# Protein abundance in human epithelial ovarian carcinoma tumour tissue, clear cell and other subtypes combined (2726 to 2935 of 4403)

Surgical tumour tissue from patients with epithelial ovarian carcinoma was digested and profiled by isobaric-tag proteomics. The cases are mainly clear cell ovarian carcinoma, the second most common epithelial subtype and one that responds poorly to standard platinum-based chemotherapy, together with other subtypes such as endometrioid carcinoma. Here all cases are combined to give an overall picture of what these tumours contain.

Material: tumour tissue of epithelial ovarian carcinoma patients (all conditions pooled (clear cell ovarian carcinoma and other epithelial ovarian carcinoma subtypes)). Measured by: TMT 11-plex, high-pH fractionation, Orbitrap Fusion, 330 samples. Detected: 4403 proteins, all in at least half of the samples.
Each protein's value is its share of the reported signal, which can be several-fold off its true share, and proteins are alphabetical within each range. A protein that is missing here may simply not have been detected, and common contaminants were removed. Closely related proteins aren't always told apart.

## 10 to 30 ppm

| gene | description |
| --- | --- |
| AACS | Acetoacetyl-CoA synthetase |
| AARSD1 | Alanyl-tRNA editing protein Aarsd1 |
| ACSL5 | Long-chain-fatty-acid--CoA ligase 5 |
| AGTRAP | Type-1 angiotensin II receptor-associated protein |
| ALAD | Delta-aminolevulinic acid dehydratase |
| ANKRD17 | Ankyrin repeat domain-containing protein 17 |
| AP1S1 | AP-1 complex subunit sigma-1A |
| ARL6IP4 | ADP-ribosylation factor-like protein 6-interacting protein 4 |
| ARMC10 | Armadillo repeat-containing protein 10 |
| ARMCX3 | Armadillo repeat-containing X-linked protein 3 |
| ASCC3 | Activating signal cointegrator 1 complex subunit 3 |
| ASMTL | Probable bifunctional dTTP/UTP pyrophosphatase/methyltransferase protein |
| ATAD1 | Outer mitochondrial transmembrane helix translocase |
| ATP5MJ | ATP synthase F(0) complex subunit j, mitochondrial |
| ATP6AP1 | V-type proton ATPase subunit S1 |
| ATP6V0A1 | V-type proton ATPase 116 kDa subunit a 1 |
| BCAT2 | Branched-chain-amino-acid aminotransferase, mitochondrial |
| BCL7B | B-cell CLL/lymphoma 7 protein family member B |
| BTF3L4 | Transcription factor BTF3 homolog 4 |
| C8orf82 | UPF0598 protein C8orf82 |
| CASP1 | Caspase-1 |
| CCDC86 | Coiled-coil domain-containing protein 86 |
| CD2BP2 | CD2 antigen cytoplasmic tail-binding protein 2 |
| CDC27 | Cell division cycle protein 27 homolog |
| CDCP1 | CUB domain-containing protein 1 |
| CIB1 | Calcium and integrin-binding protein 1 |
| CMTR1 | Cap-specific mRNA (nucleoside-2'-O-)-methyltransferase 1 |
| COA3 | Cytochrome c oxidase assembly factor 3 homolog, mitochondrial |
| COG1 | Conserved oligomeric Golgi complex subunit 1 |
| COG7 | Conserved oligomeric Golgi complex subunit 7 |
| COL16A1 | Collagen alpha-1(XVI) chain |
| COPS8 | COP9 signalosome complex subunit 8 |
| COQ6 | Ubiquinone biosynthesis monooxygenase COQ6, mitochondrial |
| CPQ | Carboxypeptidase Q |
| CTSS | Cathepsin S |
| CUL4B | Cullin-4B |
| CWF19L1 | CWF19-like protein 1 |
| CYBC1 | Cytochrome b-245 chaperone 1 |
| CYP27A1 | Sterol 26-hydroxylase, mitochondrial |
| DAB2 | Disabled homolog 2 |
| DBR1 | Lariat debranching enzyme |
| DCDC2 | Doublecortin domain-containing protein 2 |
| DDX56 | Probable ATP-dependent RNA helicase DDX56 |
| DEPTOR | DEP domain-containing mTOR-interacting protein |
| DERA | Deoxyribose-phosphate aldolase |
| DNMT1 | DNA (cytosine-5)-methyltransferase 1 |
| DNPH1 | 5-hydroxymethyl-dUMP N-hydrolase |
| DPM3 | Dolichol-phosphate mannosyltransferase subunit 3 |
| EARS2 | Nondiscriminating glutamyl-tRNA synthetase EARS2, mitochondrial |
| EEFSEC | Selenocysteine-specific elongation factor |
| ELMO2 | Engulfment and cell motility protein 2 |
| ELMOD2 | ELMO domain-containing protein 2 |
| ELP3 | Elongator complex protein 3 |
| EMC2 | ER membrane protein complex subunit 2 |
| EML3 | Echinoderm microtubule-associated protein-like 3 |
| ERLIN1 | Erlin-1 |
| FAM136A | Protein FAM136A |
| FBLIM1 | Filamin-binding LIM protein 1 |
| FIP1L1 | Pre-mRNA 3'-end-processing factor FIP1 |
| FKBP15 | FK506-binding protein 15 |
| FLYWCH2 | FLYWCH family member 2 |
| FNDC3B | Fibronectin type III domain-containing protein 3B |
| FNTA | Protein farnesyltransferase/geranylgeranyltransferase type-1 subunit alpha |
| FOLR2 | Folate receptor beta |
| FTO | Alpha-ketoglutarate-dependent dioxygenase FTO |
| FYCO1 | FYVE and coiled-coil domain-containing protein 1 |
| GALNT7 | N-acetylgalactosaminyltransferase 7 |
| GAPVD1 | GTPase-activating protein and VPS9 domain-containing protein 1 |
| GBA1 | Lysosomal acid glucosylceramidase |
| GCC2 | GRIP and coiled-coil domain-containing protein 2 |
| GET4 | Golgi to ER traffic protein 4 homolog |
| GLRX5 | Glutaredoxin-related protein 5, mitochondrial |
| GMPR | GMP reductase 1 |
| GNPNAT1 | Glucosamine 6-phosphate N-acetyltransferase |
| GOLM2 | Protein GOLM2 |
| GRSF1 | G-rich sequence factor 1 |
| GTF3C1 | General transcription factor 3C polypeptide 1 |
| HBG1 | Hemoglobin subunit gamma-1 |
| HBS1L | HBS1-like protein |
| HECTD1 | E3 ubiquitin-protein ligase HECTD1 |
| HK3 | Hexokinase-3 |
| HMGN3 | High mobility group nucleosome-binding domain-containing protein 3 |
| HMOX2 | Heme oxygenase 2 |
| IGHV4-4 | Immunoglobulin heavy variable 4-4 |
| IRF2BP2 | Interferon regulatory factor 2-binding protein 2 |
| IRF2BPL | Probable E3 ubiquitin-protein ligase IRF2BPL |
| KDM3B | Lysine-specific demethylase 3B |
| KLC4 | Kinesin light chain 4 |
| KPNA1 | Importin subunit alpha-5 |
| LACTB2 | Endoribonuclease LACTB2 |
| LANCL2 | LanC-like protein 2 |
| LCMT1 | Leucine carboxyl methyltransferase 1 |
| LEMD3 | Inner nuclear membrane protein Man1 |
| LRRC1 | Leucine-rich repeat-containing protein 1 |
| MACROD1 | ADP-ribose glycohydrolase MACROD1 |
| MAP4K4 | Mitogen-activated protein kinase kinase kinase kinase 4 |
| MCU | Calcium uniporter protein, mitochondrial |
| MEPCE | 7SK snRNA methylphosphate capping enzyme |
| MFN2 | Mitofusin-2 |
| MKI67 | Proliferation marker protein Ki-67 |
| MLYCD | Malonyl-CoA decarboxylase, mitochondrial |
| MOB4 | MOB-like protein phocein |
| MPI | Mannose-6-phosphate isomerase |
| MROH1 | Maestro heat-like repeat-containing protein family member 1 |
| MRPL1 | Large ribosomal subunit protein uL1m |
| MRPL15 | Large ribosomal subunit protein uL15m |
| MRPS2 | Small ribosomal subunit protein uS2m |
| MRPS23 | Small ribosomal subunit protein mS23 |
| MSI2 | RNA-binding protein Musashi homolog 2 |
| MTIF2 | Translation initiation factor IF-2, mitochondrial |
| MYADM | Myeloid-associated differentiation marker |
| NAA50 | N-alpha-acetyltransferase 50 |
| NAPG | Gamma-soluble NSF attachment protein |
| NBN | Nibrin |
| NCF4 | Neutrophil cytosol factor 4 |
| NDUFA5 | NADH dehydrogenase [ubiquinone] 1 alpha subcomplex subunit 5 |
| NDUFA7 | NADH dehydrogenase [ubiquinone] 1 alpha subcomplex subunit 7 |
| NDUFB9 | NADH dehydrogenase [ubiquinone] 1 beta subcomplex subunit 9 |
| NELFE | Negative elongation factor E |
| NFS1 | Cysteine desulfurase |
| NIFK | MKI67 FHA domain-interacting nucleolar phosphoprotein |
| NLRP2 | NACHT, LRR and PYD domains-containing protein 2 |
| NLRX1 | NLR family member X1 |
| NUDCD2 | NudC domain-containing protein 2 |
| NUDT19 | Acyl-coenzyme A diphosphatase NUDT19 |
| NUP188 | Nucleoporin NUP188 |
| NUP35 | Nucleoporin NUP35 |
| NUP54 | Nucleoporin p54 |
| OAS2 | 2'-5'-oligoadenylate synthase 2 |
| OCLN | Occludin |
| PALM | Paralemmin-1 |
| PARP14 | Protein mono-ADP-ribosyltransferase PARP14 |
| PDE12 | 2',5'-phosphodiesterase 12 |
| PDLIM3 | PDZ and LIM domain protein 3 |
| PFKFB2 | 6-phosphofructo-2-kinase/fructose-2,6-bisphosphatase 2 |
| PGK2 | Phosphoglycerate kinase 2 |
| PGP | Glycerol-3-phosphate phosphatase |
| PHIP | PH-interacting protein |
| PHLDB1 | Pleckstrin homology-like domain family B member 1 |
| PIP4K2C | Phosphatidylinositol 5-phosphate 4-kinase type-2 gamma |
| PITPNM1 | Membrane-associated phosphatidylinositol transfer protein 1 |
| PKN1 | Serine/threonine-protein kinase N1 |
| PLIN2 | Perilipin-2 |
| PLP2 | Proteolipid protein 2 |
| PNPLA6 | Patatin-like phospholipase domain-containing protein 6 |
| PODXL | Podocalyxin |
| POFUT1 | GDP-fucose protein O-fucosyltransferase 1 |
| POLDIP3 | Polymerase delta-interacting protein 3 |
| PPAN | Suppressor of SWI4 1 homolog |
| PPCS | Phosphopantothenate--cysteine ligase |
| PPHLN1 | Periphilin-1 |
| PPIC | Peptidyl-prolyl cis-trans isomerase C |
| PPIH | Peptidyl-prolyl cis-trans isomerase H |
| PPM1A | Protein phosphatase 1A |
| PPP1R21 | Protein phosphatase 1 regulatory subunit 21 |
| PPP1R9B | Neurabin-2 |
| PPP2R5E | Serine/threonine-protein phosphatase 2A 56 kDa regulatory subunit epsilon isoform |
| PPP4R3A | Serine/threonine-protein phosphatase 4 regulatory subunit 3A |
| PRPF38A | Pre-mRNA-splicing factor 38A |
| PTDSS1 | Phosphatidylserine synthase 1 |
| PTGR2 | Prostaglandin reductase 2 |
| PTRHD1 | Putative peptidyl-tRNA hydrolase PTRHD1 |
| PWP2 | Periodic tryptophan protein 2 homolog |
| QDPR | Dihydropteridine reductase |
| RAB27A | Ras-related protein Rab-27A |
| RBBP9 | Serine hydrolase RBBP9 |
| RBKS | Ribokinase |
| RMDN1 | Regulator of microtubule dynamics protein 1 |
| RNASE3 | Eosinophil cationic protein |
| RTF1 | RNA polymerase-associated protein RTF1 homolog |
| RUSF1 | RUS family member 1 |
| SAR1B | Small COPII coat GTPase SAR1B |
| SBSPON | Somatomedin-B and thrombospondin type-1 domain-containing protein |
| SEL1L | Protein sel-1 homolog 1 |
| SEPTIN10 | Septin-10 |
| SHFL | Shiftless antiviral inhibitor of ribosomal frameshifting protein |
| SLC27A4 | Long-chain fatty acid transport protein 4 |
| SLC30A9 | Proton-coupled zinc antiporter SLC30A9, mitochondrial |
| SLC35F6 | Solute carrier family 35 member F6 |
| SMAD2 | Mothers against decapentaplegic homolog 2 |
| SMARCA2 | SWI/SNF-related matrix-associated actin-dependent regulator of chromatin subfamily A member 2 |
| SMPDL3B | Acid sphingomyelinase-like phosphodiesterase 3b |
| SNTB1 | Beta-1-syntrophin |
| SOD3 | Extracellular superoxide dismutase [Cu-Zn] |
| SORBS1 | Sorbin and SH3 domain-containing protein 1 |
| SPATA20 | Spermatogenesis-associated protein 20 |
| SPINT2 | Kunitz-type protease inhibitor 2 |
| STX5 | Syntaxin-5 |
| SUMO1 | Small ubiquitin-related modifier 1 |
| SUPT6H | Transcription elongation factor SPT6 |
| SUPV3L1 | ATP-dependent RNA helicase SUPV3L1, mitochondrial |
| SVIL | Supervillin |
| TBC1D15 | TBC1 domain family member 15 |
| TGFB1I1 | Transforming growth factor beta-1-induced transcript 1 protein |
| THEM6 | Protein THEM6 |
| THEMIS2 | Protein THEMIS2 |
| TM7SF2 | Delta(14)-sterol reductase TM7SF2 |
| TMBIM1 | Protein lifeguard 3 |
| TMEM63A | Mechanosensitive cation channel TMEM63A |
| TMSB10 | Thymosin beta-10 |
| TRAM1 | Translocating chain-associated membrane protein 1 |
| TRIM56 | E3 ubiquitin-protein ligase TRIM56 |
| UCHL5 | Ubiquitin carboxyl-terminal hydrolase isozyme L5 |
| UFM1 | Ubiquitin-fold modifier 1 |
| UQCRH | Cytochrome b-c1 complex subunit 6, mitochondrial |
| VAMP7 | Vesicle-associated membrane protein 7 |
| WDR33 | pre-mRNA 3' end processing protein WDR33 |
| WDR36 | WD repeat-containing protein 36 |
| ZC3H11A | Zinc finger CCCH domain-containing protein 11A |
| ZC3H14 | Zinc finger CCCH domain-containing protein 14 |